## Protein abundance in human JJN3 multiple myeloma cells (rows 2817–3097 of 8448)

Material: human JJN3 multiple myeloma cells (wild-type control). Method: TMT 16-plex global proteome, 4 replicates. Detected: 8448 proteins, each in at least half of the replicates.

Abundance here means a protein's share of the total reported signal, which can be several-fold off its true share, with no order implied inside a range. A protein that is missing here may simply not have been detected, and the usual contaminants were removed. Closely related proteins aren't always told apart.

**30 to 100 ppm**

| gene | protein name |
| --- | --- |
| ACADM | Medium-chain specific acyl-CoA dehydrogenase, mitochondrial |
| ACADS | Short-chain specific acyl-CoA dehydrogenase, mitochondrial |
| ACADSB | Short/branched chain specific acyl-CoA dehydrogenase, mitochondrial |
| ACSL5 | Long-chain-fatty-acid--CoA ligase 5 |
| ACTR8 | Actin-related protein 8 |
| ADAM28 | Disintegrin and metalloproteinase domain-containing protein 28 |
| ADAMTS15 | A disintegrin and metalloproteinase with thrombospondin motifs 15 |
| ADGRE5 | Adhesion G protein-coupled receptor E5 |
| ADNP2 | Activity-dependent neuroprotector homeobox protein 2 |
| AGO1 | Protein argonaute-1 |
| AGPAT5 | 1-acyl-sn-glycerol-3-phosphate acyltransferase epsilon |
| AKAP11 | A-kinase anchor protein 11 |
| ANAPC4 | Anaphase-promoting complex subunit 4 |
| ANLN | Anillin |
| AP1M1 | AP-1 complex subunit mu-1 |
| ARAF | Serine/threonine-protein kinase A-Raf |
| ARF1 | ADP-ribosylation factor 1 |
| ARHGAP5 | Rho GTPase-activating protein 5 |
| ARHGEF18 | Rho guanine nucleotide exchange factor 18 |
| ARID3B | AT-rich interactive domain-containing protein 3B |
| ARPC1B | Actin-related protein 2/3 complex subunit 1B |
| ARPC3 | Actin-related protein 2/3 complex subunit 3 |
| ASXL2 | Putative Polycomb group protein ASXL2 |
| ATG7 | Ubiquitin-like modifier-activating enzyme ATG7 |
| ATP5PF | ATP synthase peripheral stalk subunit F6, mitochondrial |
| AURKA | Aurora kinase A |
| AURKB | Aurora kinase B |
| BCAP29 | B-cell receptor-associated protein 29 |
| BCAS2 | Pre-mRNA-splicing factor SPF27 |
| BDH1 | D-beta-hydroxybutyrate dehydrogenase, mitochondrial |
| BEND3 | BEN domain-containing protein 3 |
| BORCS6 | BLOC-1-related complex subunit 6 |
| BRAT1 | Integrator complex assembly factor BRAT1 |
| C2CD5 | C2 domain-containing protein 5 |
| CACTIN | Splicing factor Cactin |
| CAPZA2 | F-actin-capping protein subunit alpha-2 |
| CBR4 | 3-oxoacyl-[acyl-carrier-protein] reductase |
| CBX4 | E3 SUMO-protein ligase CBX4 |
| CC2D1B | Coiled-coil and C2 domain-containing protein 1B |
| CCDC6 | Coiled-coil domain-containing protein 6 |
| CCP110 | Centriolar coiled-coil protein of 110 kDa |
| CD55 | Complement decay-accelerating factor |
| CDK9 | Cyclin-dependent kinase 9 |
| CDKN1C | Cyclin-dependent kinase inhibitor 1C |
| CENPB | Major centromere autoantigen B |
| CENPC | Centromere protein C |
| CEP152 | Centrosomal protein of 152 kDa |
| CEP97 | Centrosomal protein of 97 kDa |
| CISD2 | CDGSH iron-sulfur domain-containing protein 2 |
| CNNM4 | Metal transporter CNNM4 |
| COG5 | Conserved oligomeric Golgi complex subunit 5 |
| COG8 | Conserved oligomeric Golgi complex subunit 8 |
| COMMD2 | COMM domain-containing protein 2 |
| COX5B | Cytochrome c oxidase subunit 5B, mitochondrial |
| CRYBG3 | Very large A-kinase anchor protein |
| CRYZL1 | Quinone oxidoreductase-like protein 1 |
| CSTF2T | Cleavage stimulation factor subunit 2 tau variant |
| CTSD | Cathepsin D |
| CUTA | Protein CutA |
| DCAF7 | DDB1- and CUL4-associated factor 7 |
| DCK | Deoxycytidine kinase |
| DDOST | Dolichyl-diphosphooligosaccharide--protein glycosyltransferase 48 kDa subunit |
| DDX41 | Probable ATP-dependent RNA helicase DDX41 |
| DDX59 | Probable ATP-dependent RNA helicase DDX59 |
| DEPTOR | DEP domain-containing mTOR-interacting protein |
| DHX57 | Putative ATP-dependent RNA helicase DHX57 |
| DIP2B | Disco-interacting protein 2 homolog B |
| DMAP1 | DNA methyltransferase 1-associated protein 1 |
| DNAJB6 | DnaJ homolog subfamily B member 6 |
| DNTTIP1 | Deoxynucleotidyltransferase terminal-interacting protein 1 |
| DRAP1 | Dr1-associated corepressor |
| DTD1 | D-aminoacyl-tRNA deacylase 1 |
| EDRF1 | Erythroid differentiation-related factor 1 |
| EED | Polycomb protein EED |
| EFR3A | Protein EFR3 homolog A |
| EIF2AK4 | eIF-2-alpha kinase GCN2 |
| EIF2B5 | Translation initiation factor eIF2B subunit epsilon |
| ELAVL1 | ELAV-like protein 1 |
| ENDOD1 | Endonuclease domain-containing 1 protein |
| ERGIC3 | Endoplasmic reticulum-Golgi intermediate compartment protein 3 |
| ERLEC1 | Endoplasmic reticulum lectin 1 |
| EXOC5 | Exocyst complex component 5 |
| EXOC6 | Exocyst complex component 6 |
| FAHD2A | Oxaloacetate tautomerase FAHD2A, mitochondrial |
| FAM50A | Protein FAM50A |
| FAM83B | Protein FAM83B |
| FIP1L1 | Pre-mRNA 3'-end-processing factor FIP1 |
| FMR1 | Fragile X messenger ribonucleoprotein 1 |
| FOCAD | Focadhesin |
| GAA | Lysosomal alpha-glucosidase |
| GABPA | GA-binding protein alpha chain |
| GALNT1 | Polypeptide N-acetylgalactosaminyltransferase 1 |
| GGA2 | ADP-ribosylation factor-binding protein GGA2 |
| GGT1/GGT3P/GGT2P | Glutathione hydrolase 1 proenzyme |
| GHDC | GH3 domain-containing protein |
| GINS3 | DNA replication complex GINS protein PSF3 |
| GMIP | GEM-interacting protein |
| GNPDA1 | Glucosamine-6-phosphate deaminase 1 |
| GOLM1 | Golgi membrane protein 1 |
| GPT2 | Alanine aminotransferase 2 |
| GRK2 | Beta-adrenergic receptor kinase 1 |
| GTF3C3 | General transcription factor 3C polypeptide 3 |
| H1-10 | Histone H1.10 |
| H2AC14/H2AC12/H2AJ/… | Histone H2A type 1-J |
| HDAC2 | Histone deacetylase 2 |
| HEATR3 | HEAT repeat-containing protein 3 |
| HELLS | Lymphoid-specific helicase |
| HERC4 | Probable E3 ubiquitin-protein ligase HERC4 |
| HSPBP1 | Hsp70-binding protein 1 |
| HTRA2 | Serine protease HTRA2, mitochondrial |
| IAH1 | Isoamyl acetate-hydrolyzing esterase 1 homolog |
| IFI30 | Gamma-interferon-inducible lysosomal thiol reductase |
| INTS7 | Integrator complex subunit 7 |
| INTS8 | Integrator complex subunit 8 |
| IRAK4 | Interleukin-1 receptor-associated kinase 4 |
| ITCH | E3 ubiquitin-protein ligase Itchy homolog |
| ITPK1 | Inositol-tetrakisphosphate 1-kinase |
| KATNA1 | Katanin p60 ATPase-containing subunit A1 |
| KIFBP | KIF-binding protein |
| KIN | DNA/RNA-binding protein KIN17 |
| KLC2 | Kinesin light chain 2 |
| LCOR | Ligand-dependent corepressor |
| LGMN | Legumain |
| LONP2 | Lon protease homolog 2, peroxisomal |
| LRRC1 | Leucine-rich repeat-containing protein 1 |
| LRWD1 | Leucine-rich repeat and WD repeat-containing protein 1 |
| LSM4 | U6 snRNA-associated Sm-like protein LSm4 |
| MACO1 | Macoilin |
| MAGOHB | Protein mago nashi homolog 2 |
| MAN2B1 | Lysosomal alpha-mannosidase |
| MAP4K1 | Mitogen-activated protein kinase kinase kinase kinase 1 |
| MAP7D1 | MAP7 domain-containing protein 1 |
| MARF1 | Meiosis regulator and mRNA stability factor 1 |
| MARS2 | Methionine--tRNA ligase, mitochondrial |
| MED8 | Mediator of RNA polymerase II transcription subunit 8 |
| METTL26 | Methyltransferase-like 26 |
| METTL2B | tRNA N(3)-cytidine methyltransferase METTL2B |
| MICALL1 | MICAL-like protein 1 |
| MKLN1 | Muskelin |
| MKRN2 | E3 ubiquitin-protein ligase makorin-2 |
| MRPL40 | Large ribosomal subunit protein mL40 |
| MRPS18C | Small ribosomal subunit protein bS18m |
| MRTFB | Myocardin-related transcription factor B |
| MT-ATP8 | ATP synthase F(0) complex subunit 8 |
| MYCBP | c-Myc-binding protein |
| NDC1 | Nucleoporin NDC1 |
| NDUFB11 | NADH dehydrogenase [ubiquinone] 1 beta subcomplex subunit 11, mitochondrial |
| NFATC3 | Nuclear factor of activated T-cells, cytoplasmic 3 |
| NFYA | Nuclear transcription factor Y subunit alpha |
| NHLRC2 | NHL repeat-containing protein 2 |
| NOB1 | RNA-binding protein NOB1 |
| NUGGC | Nuclear GTPase SLIP-GC |
| OAT | Ornithine aminotransferase, mitochondrial |
| OGFOD1 | Prolyl 3-hydroxylase OGFOD1 |
| ORC4 | Origin recognition complex subunit 4 |
| OXSM | 3-oxoacyl-[acyl-carrier-protein] synthase, mitochondrial |
| P3H1 | Prolyl 3-hydroxylase 1 |
| PACSIN2 | Protein kinase C and casein kinase substrate in neurons protein 2 |
| PATZ1 | POZ-, AT hook-, and zinc finger-containing protein 1 |
| PAXIP1 | PAX-interacting protein 1 |
| PCID2 | PCI domain-containing protein 2 |
| PEG10 | Retrotransposon-derived protein PEG10 |
| PHF2 | Lysine-specific demethylase PHF2 |
| PHKB | Phosphorylase b kinase regulatory subunit beta |
| PIK3CD | Phosphatidylinositol 4,5-bisphosphate 3-kinase catalytic subunit delta isoform |
| PIKFYVE | 1-phosphatidylinositol 3-phosphate 5-kinase |
| PLIN2 | Perilipin-2 |
| PLS1 | Plastin-1 |
| PMS1 | PMS1 protein homolog 1 |
| PMS2 | Mismatch repair endonuclease PMS2 |
| PMVK | Phosphomevalonate kinase |
| POGK | Pogo transposable element with KRAB domain |
| POLE | DNA polymerase epsilon catalytic subunit A |
| POLR1E | DNA-directed RNA polymerase I subunit RPA49 |
| POLR3C | DNA-directed RNA polymerase III subunit RPC3 |
| PPIL4 | Peptidyl-prolyl cis-trans isomerase-like 4 |
| PPOX | Protoporphyrinogen oxidase |
| PPP4R1 | Serine/threonine-protein phosphatase 4 regulatory subunit 1 |
| PRC1 | Protein regulator of cytokinesis 1 |
| PREB | Guanine nucleotide-exchange factor SEC12 |
| PREPL | Prolyl endopeptidase-like |
| PRIM1 | DNA primase small subunit |
| PRKAA1 | 5'-AMP-activated protein kinase catalytic subunit alpha-1 |
| PRKACA | cAMP-dependent protein kinase catalytic subunit alpha |
| PRPSAP1 | Phosphoribosyl pyrophosphate synthase-associated protein 1 |
| PRR14L | Protein PRR14L |
| PRUNE1 | Exopolyphosphatase PRUNE1 |
| PSD4 | PH and SEC7 domain-containing protein 4 |
| PSMB2 | Proteasome subunit beta type-2 |
| PTPN1 | Tyrosine-protein phosphatase non-receptor type 1 |
| PUS7L | Pseudouridylate synthase PUS7L |
| PVR | Poliovirus receptor |
| PXK | PX domain-containing protein kinase-like protein |
| QTRT1 | Queuine tRNA-ribosyltransferase catalytic subunit 1 |
| RALGAPB | Ral GTPase-activating protein subunit beta |
| RAPGEF2 | Rap guanine nucleotide exchange factor 2 |
| RASSF2 | Ras association domain-containing protein 2 |
| RCN2 | Reticulocalbin-2 |
| RDX | Radixin |
| REXO2 | Oligoribonuclease, mitochondrial |
| RFC2 | Replication factor C subunit 2 |
| RIOK1 | Serine/threonine-protein kinase RIO1 |
| RIPK2 | Receptor-interacting serine/threonine-protein kinase 2 |
| RMDN3 | Regulator of microtubule dynamics protein 3 |
| RNPS1 | RNA-binding protein with serine-rich domain 1 |
| RPL22 | Large ribosomal subunit protein eL22 |
| RPL28 | Large ribosomal subunit protein eL28 |
| RPL35 | Large ribosomal subunit protein uL29 |
| RRP15 | RRP15-like protein |
| RUFY1 | RUN and FYVE domain-containing protein 1 |
| SCYL2 | SCY1-like protein 2 |
| SERPINE2 | Glia-derived nexin |
| SIPA1L1 | Signal-induced proliferation-associated 1-like protein 1 |
| SKIC8 | Superkiller complex protein 8 |
| SLC25A12 | Electrogenic aspartate/glutamate antiporter SLC25A12, mitochondrial |
| SLC25A20 | Mitochondrial carnitine/acylcarnitine carrier protein |
| SMS | Spermine synthase |
| SNAP29 | Synaptosomal-associated protein 29 |
| SOAT1 | Sterol O-acyltransferase 1 |
| SOS1 | Son of sevenless homolog 1 |
| SP1 | Transcription factor Sp1 |
| SPATS2L | SPATS2-like protein |
| SPCS1 | Signal peptidase complex subunit 1 |
| SPG11 | Spatacsin |
| SRPK2 | SRSF protein kinase 2 |
| SRSF2 | Serine/arginine-rich splicing factor 2 |
| STAT2 | Signal transducer and activator of transcription 2 |
| STRN4 | Striatin-4 |
| SURF6 | Surfeit locus protein 6 |
| SZRD1 | SUZ RNA-binding domain-containing |
| TAF9 | Transcription initiation factor TFIID subunit 9 |
| TAOK2 | Serine/threonine-protein kinase TAO2 |
| TCF25 | Ribosome quality control complex subunit TCF25 |
| TELO2 | Telomere length regulation protein TEL2 homolog |
| THOC6 | THO complex subunit 6 |
| THYN1 | Thymocyte nuclear protein 1 |
| TM9SF4 | Transmembrane 9 superfamily member 4 |
| TMA16 | Translation machinery-associated protein 16 |
| TMED5 | Transmembrane emp24 domain-containing protein 5 |
| TRAPPC11 | Trafficking protein particle complex subunit 11 |
| TRIM24 | Transcription intermediary factor 1-alpha |
| TRIR | Telomerase RNA component interacting RNase |
| TRMT112 | Multifunctional methyltransferase subunit TRM112-like protein |
| TRMT5 | tRNA (guanine(37)-N(1))-methyltransferase |
| TRPS1 | Zinc finger transcription factor Trps1 |
| TRUB1 | Pseudouridylate synthase TRUB1 |
| TSC2 | Tuberin |
| TSN | Translin |
| TTC17 | Tetratricopeptide repeat protein 17 |
| TTC27 | Tetratricopeptide repeat protein 27 |
| TUBA4A | Tubulin alpha-4A chain |
| TUT4 | Terminal uridylyltransferase 4 |
| TXNDC12 | Thioredoxin domain-containing protein 12 |
| TXNRD2 | Thioredoxin reductase 2, mitochondrial |
| UBE2K | Ubiquitin-conjugating enzyme E2 K |
| UBE2Q1 | Ubiquitin-conjugating enzyme E2 Q1 |
| UBE2V2 | Ubiquitin-conjugating enzyme E2 variant 2 |
| UFM1 | Ubiquitin-fold modifier 1 |
| UFSP2 | Ufm1-specific protease 2 |
| UNC13B | Protein unc-13 homolog B |
| URB2 | Unhealthy ribosome biogenesis protein 2 homolog |
| UTP3 | Something about silencing protein 10 |
| VPS16 | Vacuolar protein sorting-associated protein 16 homolog |
| VPS18 | Vacuolar protein sorting-associated protein 18 homolog |
| VPS35L | VPS35 endosomal protein-sorting factor-like |
| WARS2 | Tryptophan--tRNA ligase, mitochondrial |
| WDR6 | tRNA (34-2'-O)-methyltransferase regulator WDR6 |
| WFS1 | Wolframin |
| WRNIP1 | ATPase WRNIP1 |
| XPO4 | Exportin-4 |
| YARS2 | Tyrosine--tRNA ligase, mitochondrial |
| YEATS2 | YEATS domain-containing protein 2 |
| ZBTB11 | Zinc finger and BTB domain-containing protein 11 |
| ZBTB40 | Zinc finger and BTB domain-containing protein 40 |
| ZC3HC1 | Zinc finger C3HC-type protein 1 |
| ZCCHC3 | Zinc finger CCHC domain-containing protein 3 |
| ZFP36L1 | mRNA decay activator protein ZFP36L1 |
| ZGPAT | Zinc finger CCCH-type with G patch domain-containing protein |
| ZHX2 | Zinc fingers and homeoboxes protein 2 |
| ZNF574 | Zinc finger protein 574 |
| ZNHIT6 | Box C/D snoRNA protein 1 |